## CWC22 Pre-mRNA-splicing factor CWC22 homolog in Homo sapiens (entries 1 to 261 of 523)

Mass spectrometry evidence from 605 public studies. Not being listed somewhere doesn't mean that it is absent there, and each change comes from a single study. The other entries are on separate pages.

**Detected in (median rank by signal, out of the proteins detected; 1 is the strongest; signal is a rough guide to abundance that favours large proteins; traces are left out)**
- D283 Med cells [rank 1200 of 9600 (1 study)]
- SK-MEL-2 cells [rank 1000 of 6600 (1 study)]
- KBM-7 cells [rank 1300 of 7500 (1 study)]
- NALM-6 cells [rank 1300 of 8100 (1 study)]
- 1BR3-hTERT cells [rank 1300 of 7400 (1 study)]
- KM12L4a cells [rank 1200 of 5600 (1 study)]
- CHP-212 cells [rank 680 of 1900 (1 study)]
- SEM cells [rank 1400 of 8100 (1 study)]
- fibroblasts (Homo sapiens with Human betaherpesvirus 5) [rank 1300 of 6900 (1 study)]
- patient-derived glioblastoma cells [rank 1000 of 4100 (1 study)]
- OCI-Ly1 cells [rank 1400 of 7900 (1 study)]
- SNU-C5 cells (Homo sapiens with Escherichia coli) [rank 1600 of 9100 (1 study)]
- TEX cells [rank 1400 of 6800 (1 study)]
- T2 cells [rank 1200 of 4700 (1 study)]
- LNCaP AI cells [rank 1400 of 6700 (1 study)]
- U1 cells (Homo sapiens with Human immunodeficiency virus 1) [rank 1500 of 6400 (1 study)]
- K029A cells [rank 1500 of 6600 (1 study)]
- low-grade serous ovarian cancer cells [rank 1100 of 3400 (1 study)]
- RC-K8 cells [rank 1700 of 7800 (1 study)]
- SNU-C5 cells [rank 1700 of 8000 (1 study)]
- OV231 cells [rank 1700 of 7200 (1 study)]
- RCC4 cells [rank 1600 of 6300 (1 study)]
- N/TERT-1 keratinocytes [rank 1600 of 6900 (1 study)]
- LPS141 cells [rank 1600 of 6600 (1 study)]
- CHME3 cells [rank 1200 of 3800 (1 study)]
- AsPC-1 cells [rank 1500 of 5300 (2 studies, 140 to 2900)]
- embryonic stem cells [rank 1800 of 7200 (5 studies, 1400 to 4600)]
- fibroblasts (Homo sapiens with Murine respirovirus) [rank 1900 of 7300 (1 study)]
- SK-MEL-147 cells [rank 2000 of 8000 (1 study)]
- HL-60 cells [rank 1700 of 5700 (3 studies, 1300 to 1800)]
- fibroblasts [rank 1900 of 7300 (3 studies, 1900 to 2200)]
- LS180 cells [rank 2300 of 11000 (1 study)]
- HFFF-TERT fibroblasts (Homo sapiens with Human betaherpesvirus 5) [rank 1900 of 7000 (2 studies, 1600 to 2200)]
- HT-1080 cells [rank 2100 of 8200 (3 studies, 1800 to 2300)]
- U937 cells [rank 1700 of 5400 (6 studies, 1200 to 2400)]
- MEL202 R625G-DEG cells [rank 2000 of 7900 (1 study)]
- giant cell tumor of bone cells [rank 1900 of 7000 (1 study)]
- iPSC-derived neural cells [rank 2100 of 8300 (1 study)]
- HMy2.C1R cells [rank 2000 of 7700 (1 study)]
- pluripotent stem cells [rank 1700 of 5600 (1 study)]
- 293T cells [rank 2000 of 7600 (1 study)]
- MDA-MB-231-LM2 cells [rank 1700 of 5600 (1 study)]
- 293T cells (Homo sapiens with Severe acute respiratory syndrome coronavirus 2) [rank 2100 of 7600 (1 study)]
- PEO1 cells [rank 1900 of 6300 (1 study)]
- RH36 cells [rank 1600 of 4300 (1 study)]
- JJN-3 cells [rank 2200 of 8400 (1 study)]
- MM6 cells [rank 1900 of 5900 (1 study)]
- MDA-MB-435 cells [rank 1100 of 2000 (1 study)]
- OV81.2 cells [rank 2100 of 7200 (1 study)]
- tumor pericytes [rank 1800 of 5600 (1 study)]
- NB4 cells [rank 1900 of 6000 (1 study)]
- BLM cells [rank 2200 of 7700 (1 study)]
- NCI-H929 cells [rank 2300 of 8500 (1 study)]
- induced pluripotent stem cells [rank 2200 of 7700 (12 studies, middle half 1700 to 3000)]
- PLB-985 cells [rank 1900 of 5900 (1 study)]
- hESC-derived organoids [rank 2100 of 7200 (1 study)]
- K562 cells [rank 2000 of 6200 (19 studies, middle half 1500 to 2700)]
- Kasumi-1 cells [rank 1700 of 4500 (2 studies, 1300 to 2000)]
- SK-MEL-239 cells [rank 1700 of 4700 (1 study)]
- SET-2 cells [rank 2000 of 5900 (1 study)]
- T-ALL cells [rank 2200 of 7500 (1 study)]
- iPSC-derived neuronal cells [rank 2200 of 7600 (1 study)]
- ML-2 cells [rank 2000 of 5800 (1 study)]
- RD cells (Homo sapiens with Enterovirus A71) [rank 1300 of 2600 (1 study)]
- TIG-3 cells [rank 2100 of 6700 (1 study)]
- HCCLM3 cells [rank 2000 of 5800 (1 study)]
- HEL92.1.7 cells [rank 2000 of 5800 (1 study)]
- SIG-M5 cells [rank 2000 of 5800 (1 study)]
- A549 cells (Homo sapiens with Simian adenovirus Y25 with Severe acute respiratory syndrome coronavirus 2) [rank 2100 of 6400 (1 study)]
- EOL-1 cells [rank 2000 of 5900 (1 study)]
- Huh7 cells (Homo sapiens with SARS coronavirus) [rank 2100 of 6500 (1 study)]
- iPSC-derived cardiac cells [rank 2200 of 6800 (1 study)]
- SKM-1 cells [rank 2100 of 6000 (1 study)]
- Mono-Mac-6 cells [rank 2100 of 6000 (1 study)]
- Merkel cell carcinoma xenograft tumor (Homo sapiens with Mus musculus) [rank 2800 of 11000 (1 study)]
- A-498 cells [rank 2300 of 7400 (1 study)]
- THP-1 cells [rank 2100 of 6100 (10 studies, middle half 1500 to 2700)]
- T24 cells [rank 2400 of 7700 (2 studies, 1700 to 3100)]
- SW1990 cells [rank 2300 of 7000 (1 study)]
- KG-1 cells [rank 2100 of 6000 (1 study)]
- cultured cancer cells [rank 2500 of 8300 (1 study)]
- SK-MEL-28 cells [rank 2900 of 11000 (1 study)]
- OVCAR-3 cells [rank 2600 of 8700 (2 studies, 1800 to 3300)]
- VCaP cells [rank 2300 of 7100 (1 study)]
- osteosarcoma cells [rank 2300 of 7100 (1 study)]
- Huh7 cells (Homo sapiens with MERS coronavirus) [rank 2300 of 6900 (1 study)]
- stem cell-derived cerebral organoids [rank 2100 of 5600 (1 study)]
- UT-7 cells [rank 2200 of 5900 (1 study)]
- testis [rank 2200 of 5700 (1 study)]
- cultured breast cell line [rank 2400 of 6900 (1 study)]
- induced neurons [rank 2500 of 7600 (3 studies, 1700 to 3000)]
- Ewing sarcoma cells [rank 2400 of 7300 (1 study)]
- SUM159PT cells [rank 2300 of 6400 (3 studies, 1800 to 2900)]
- OECM-1 cells [rank 2300 of 6700 (1 study)]
- A549 cells (Homo sapiens with Influenza A virus) [rank 2700 of 8800 (2 studies, 1500 to 3900)]
- HaCaT cells (Homo sapiens with Human alphaherpesvirus 1) [rank 2200 of 5800 (1 study)]
- renal proximal tubular epithelial cells [rank 2500 of 7500 (1 study)]
- RD cells [rank 2500 of 7700 (2 studies, 2100 to 2900)]
- Ewing sarcoma xenograft tumors (Homo sapiens with Mus musculus) [rank 2200 of 5600 (1 study)]
- skeletal muscle [rank 2100 of 5100 (1 study)]
- AMO-1 cells [rank 1800 of 3900 (2 studies, 1200 to 2500)]
- PL-21 cells [rank 2200 of 5700 (1 study)]
- Calu-3 cells (Homo sapiens with Severe acute respiratory syndrome coronavirus 2) [rank 2500 of 7400 (3 studies, 2200 to 4000)]
- ARPE-19 cells [rank 2700 of 8300 (1 study)]
- KM12 cells [rank 2200 of 5500 (2 studies, 1800 to 2600)]
- OE33 cells [rank 2200 of 5500 (1 study)]
- KG-1a cells [rank 2300 of 6000 (1 study)]
- RKO cells [rank 2200 of 5600 (8 studies, middle half 2100 to 2400)]
- renal proximal tubular epithelial cells (Homo sapiens with BK polyomavirus) [rank 2600 of 7500 (1 study)]
- MCF7 and T47D cells [rank 2600 of 7400 (1 study)]
- RS4;11 cells [rank 2300 of 5800 (1 study)]
- neutrophils [rank 1700 of 3000 (1 study)]
- HEK293T cells (Homo sapiens with Severe acute respiratory syndrome coronavirus 2) [rank 2200 of 5200 (1 study)]
- neural progenitor cells [rank 2600 of 7300 (3 studies, 2500 to 3100)]
- HAP1 cells [rank 2600 of 7100 (11 studies, middle half 1900 to 2900)]
- HPAC cells [rank 2400 of 6100 (1 study)]
- PSN1 cells [rank 2900 of 8900 (1 study)]
- HaCaT cells [rank 2800 of 8400 (3 studies, 2100 to 3700)]
- iPSC-derived neurons [rank 2700 of 7500 (4 studies, 780 to 4700)]
- HMC3 cells [rank 2800 of 8100 (2 studies, 2500 to 3100)]
- Ishikawa cells [rank 2600 of 6800 (1 study)]
- SU.86.86 cells [rank 2800 of 7900 (1 study)]
- MEG-01 cells [rank 2700 of 7300 (2 studies, 2300 to 3000)]
- MM.1S cells [rank 2300 of 5600 (6 studies, 1800 to 4200)]
- SD-1 cells [rank 2400 of 5700 (1 study)]
- GSC456 glioblastoma stem cells [rank 2600 of 7000 (1 study)]
- MOLM-13 cells [rank 2700 of 7600 (2 studies, 2100 to 3400)]
- DAOY cells [rank 2600 of 7000 (1 study)]
- NB1 cells [rank 2900 of 8300 (2 studies, 2500 to 3300)]
- HEK293T cells [rank 2500 of 6000 (32 studies, middle half 1900 to 2800)]
- H9 embryonic stem cells [rank 2100 of 4600 (1 study)]
- lymphoblastoid cells [rank 1900 of 3600 (2 studies, 1600 to 2200)]
- BT-549 cells [rank 2700 of 7000 (3 studies, 2500 to 3500)]
- MDA-MB-231 cells [rank 2500 of 6200 (17 studies, middle half 2200 to 3100)]
- A431 cells [rank 2800 of 8000 (2 studies, 2600 to 3100)]
- HepG2 cells [rank 2700 of 7200 (15 studies, middle half 2500 to 3100)]
- Jurkat cells [rank 2600 of 6800 (11 studies, middle half 2100 to 3100)]
- OVCAR-8 cells [rank 2600 of 6300 (2 studies, 1300 to 3800)]
- NCI-H1568 cells [rank 2700 of 7200 (1 study)]
- A549 cells (Homo sapiens with Human adenovirus C serotype 5) [rank 2400 of 5600 (1 study)]
- Huh7 cells (Homo sapiens with Severe acute respiratory syndrome coronavirus 2) [rank 2500 of 5900 (2 studies, 2100 to 2800)]
- SK-BR-3 cells [rank 2400 of 5600 (1 study)]
- 1321N1 cells [rank 3400 of 11000 (1 study)]
- MelJuSo cells [rank 2600 of 6700 (1 study)]
- telencephalic organoids [rank 2500 of 5900 (1 study)]
- glioblastoma cells [rank 2700 of 7200 (1 study)]
- dermal microvascular endothelial cells [rank 2600 of 6700 (2 studies, 2000 to 3300)]
- ovarian clear cell carcinoma cells [rank 2500 of 6100 (1 study)]
- A673 cells [rank 2500 of 5900 (2 studies, 1500 to 3500)]
- Flp-In 293 cells [rank 2900 of 7700 (1 study)]
- urothelial cells (Homo sapiens with BK polyomavirus) [rank 2800 of 7500 (1 study)]
- acute myeloid leukemia cells [rank 2100 of 4300 (1 study)]
- MOLT-4 cells [rank 2400 of 5600 (2 studies, 2400 to 2500)]
- peripheral blood mononuclear cells [rank 2600 of 6100 (2 studies, 2300 to 2800)]
- THP-1 cells (Homo sapiens with Semliki Forest virus) [rank 2300 of 4900 (1 study)]
- embryoid bodies [rank 2800 of 7200 (1 study)]
- A549-hACE2 cells [rank 2700 of 6700 (1 study)]
- A549-hACE2 cells (Homo sapiens with Severe acute respiratory syndrome coronavirus 2) [rank 2700 of 6700 (1 study)]
- iPSC-derived cardiomyocyte differentiation culture [rank 2200 of 4400 (1 study)]
- HEK293 cells [rank 2800 of 7100 (29 studies, middle half 2200 to 3500)]
- iPSC-derived microglia [rank 2700 of 6700 (2 studies, 2100 to 3300)]
- KYSE-270 cells [rank 3000 of 8300 (1 study)]
- LM2 cells [rank 2900 of 7400 (1 study)]
- bone marrow mesenchymal stem cells [rank 2800 of 7100 (1 study)]
- iPSC-derived retinal pigment epithelium [rank 2900 of 7600 (1 study)]
- trophectoderm-like cells [rank 3100 of 8600 (1 study)]
- iPSC-derived cardioids [rank 2300 of 4600 (1 study)]
- THP-1 macrophages (Homo sapiens with Vaccinia virus) [rank 2900 of 7200 (1 study)]
- MDA-MB-468 cells [rank 2700 of 6200 (4 studies, 2100 to 3600)]
- Huh1 cells [rank 2600 of 5900 (2 studies, 2200 to 3000)]
- urothelial cells [rank 2900 of 7500 (1 study)]
- HT-29 cells [rank 3100 of 8300 (4 studies, 2700 to 3500)]
- CD8+ CAR-T cells [rank 2700 of 6400 (1 study)]
- OCI-AML2 cells [rank 2500 of 5200 (2 studies, 2400 to 2600)]
- WM239A cells [rank 2900 of 7200 (1 study)]
- Caco-2 cells [rank 2700 of 6000 (4 studies, 2500 to 3000)]
- A2780 cells [rank 3000 of 7600 (2 studies, 2500 to 3400)]
- A549 cells (Homo sapiens with Influenza B virus) [rank 2500 of 5300 (1 study)]
- OCI-AML3 cells [rank 2300 of 4300 (3 studies, 2200 to 2600)]
- CD4+ T cells [rank 3000 of 7700 (2 studies, 1800 to 4300)]
- pancreatic cancer cells [rank 2700 of 6300 (3 studies, 2300 to 4900)]
- Caco-2 cells (Homo sapiens with Severe acute respiratory syndrome coronavirus 2) [rank 2500 of 5100 (4 studies, 2400 to 2900)]
- LP-1 cells [rank 3100 of 8100 (1 study)]
- gastric cancer cell lines [rank 3000 of 7500 (1 study)]
- glioma stem cells [rank 2900 of 7000 (3 studies, 2500 to 4800)]
- MCF10A cells [rank 3000 of 7200 (5 studies, 2200 to 4300)]
- SW620 cells [rank 2900 of 6800 (3 studies, 2900 to 3500)]
- cervical squamous cell carcinoma cells [rank 2800 of 6300 (1 study)]
- T47D cells [rank 2700 of 5700 (4 studies, 2200 to 4100)]
- A375 cells [rank 2700 of 6100 (11 studies, middle half 2500 to 3300)]
- HLE-B3 cells [rank 2400 of 4600 (1 study)]
- cancer cell lines [rank 2900 of 6900 (2 studies, 1700 to 4200)]
- ERα-CALUX cells [rank 2400 of 4700 (1 study)]
- NCI-H1975 cells [rank 3100 of 7900 (1 study)]
- JeKo-1 cells [rank 2600 of 5500 (1 study)]
- HCT116 cells [rank 2700 of 6000 (23 studies, middle half 2400 to 3100)]
- A549-ACE2 cells [rank 2700 of 5700 (2 studies, 2200 to 3200)]
- 451Lu cells [rank 2200 of 4000 (1 study)]
- mobilized peripheral blood CD34+ cells [rank 3300 of 8300 (1 study)]
- Hs 578T cells [rank 2700 of 5600 (2 studies, 2400 to 2900)]
- MIA PaCa-2 cells [rank 2800 of 6100 (7 studies, 1800 to 3600)]
- H460 cells [rank 2900 of 6500 (1 study)]
- H1299 cells [rank 2800 of 5900 (2 studies, 2600 to 2900)]
- Calu-3 cells [rank 3100 of 7400 (2 studies, 2200 to 4100)]
- SaOS-2 cells [rank 2700 of 5400 (2 studies, 900 to 4400)]
- EA.hy926 cells [rank 3200 of 7900 (2 studies, 2800 to 3700)]
- LUHMES cells [rank 2500 of 4700 (2 studies, 2400 to 2600)]
- iPSC-derived cardiomyocytes [rank 3000 of 6500 (3 studies, 2200 to 3100)]
- Huh7 cells [rank 3200 of 7400 (9 studies, middle half 2700 to 3600)]
- OCI-AML5 cells [rank 2800 of 5900 (1 study)]
- 143B cells [rank 2500 of 4500 (1 study)]
- Flp-In T-REx 293 cells [rank 3400 of 8300 (1 study)]
- OPM-2 cells [rank 3300 of 8100 (1 study)]
- peripheral blood AML blasts [rank 2800 of 5500 (1 study)]
- HUVEC [rank 3400 of 8500 (3 studies, 3400 to 4500)]
- fibroblasts (Homo sapiens with human cytomegalovirus) [rank 3000 of 6600 (1 study)]
- BT-474 cells [rank 2800 of 5600 (3 studies, 2000 to 3900)]
- OMM2.3 cells [rank 2200 of 3300 (1 study)]
- Hep3B2.1-7 cells [rank 3100 of 6600 (1 study)]
- leukemic stem/progenitor cells [rank 3300 of 7800 (1 study)]
- SH-SY5Y cells [rank 3300 of 7500 (11 studies, middle half 2200 to 3500)]
- colon cancer cells [rank 3000 of 6100 (1 study)]
- SW480 cells [rank 3100 of 6900 (7 studies, 1000 to 4700)]
- QBI-293 cells [rank 3200 of 7000 (1 study)]
- iPS cells [rank 2500 of 4300 (3 studies, 2000 to 2700)]
- osteoblasts [rank 3200 of 7100 (1 study)]
- pericytes [rank 3100 of 6500 (1 study)]
- A549-ACE2 cells (Homo sapiens with Severe acute respiratory syndrome coronavirus 2) [rank 2900 of 5700 (2 studies, 2300 to 3500)]
- TT cells [rank 3400 of 8100 (1 study)]
- IMR-90 cells [rank 3300 of 7500 (1 study)]
- ME-1 cells [rank 2900 of 5800 (1 study)]
- DLD-1 cells [rank 2600 of 4600 (7 studies, 1400 to 3400)]
- DU145 cells [rank 3000 of 6200 (2 studies, 2700 to 3400)]
- neural stem cells [rank 3500 of 8400 (2 studies, 3500 to 3600)]
- LS174T cells [rank 3000 of 6000 (1 study)]
- pericytes (Homo sapiens with Human immunodeficiency virus 1 with Severe acute respiratory syndrome coronavirus 2) [rank 3100 of 6500 (1 study)]
- HPNE cells [rank 2700 of 4900 (1 study)]
- proximal tubular epithelial cells [rank 3100 of 6400 (1 study)]
- AML cells [rank 3000 of 5800 (4 studies, 2100 to 3600)]
- NLF cells [rank 2300 of 3600 (1 study)]
- CD34+ hematopoietic stem/progenitor cells [rank 3300 of 7000 (1 study)]
- T-REx-293 cells [rank 3300 of 7100 (2 studies, 3100 to 3500)]
- HPAF-II cells [rank 2700 of 4900 (1 study)]
- imBMEP-A cells [rank 2300 of 3500 (1 study)]
- AC16 cells [rank 3100 of 6500 (2 studies, 2600 to 3700)]
- iPSC-derived endothelial cells [rank 3200 of 6700 (1 study)]
- SK-N-BE(2) cells (Homo sapiens with Human alphaherpesvirus 3) [rank 2900 of 5600 (1 study)]
- U2OS cells [rank 3200 of 6700 (11 studies, middle half 2400 to 3600)]
- A549 cells [rank 3200 of 6500 (15 studies, middle half 2800 to 3900)]
- LS1034 cells [rank 3500 of 7900 (1 study)]
- SW1463 cells [rank 3700 of 8600 (1 study)]
- SK-N-SH cells (Homo sapiens with Severe acute respiratory syndrome coronavirus 2) [rank 2700 of 4600 (1 study)]
- low-density neutrophils [rank 2300 of 3200 (1 study)]
- neurons [rank 3000 of 5800 (1 study)]
- prostate cancer cells [rank 3700 of 8400 (2 studies, 3500 to 3800)]
- urothelial tumoroids [rank 2500 of 3800 (1 study)]
- pericytes (Homo sapiens with Severe acute respiratory syndrome coronavirus 2) [rank 3200 of 6500 (1 study)]
- MCF-7 cells [rank 3400 of 7000 (14 studies, middle half 2500 to 3500)]
- lymphoma cell lines [rank 3800 of 9100 (1 study)]
- double-positive cells [rank 3000 of 5800 (1 study)]
- HCT-15 cells [rank 2900 of 5400 (1 study)]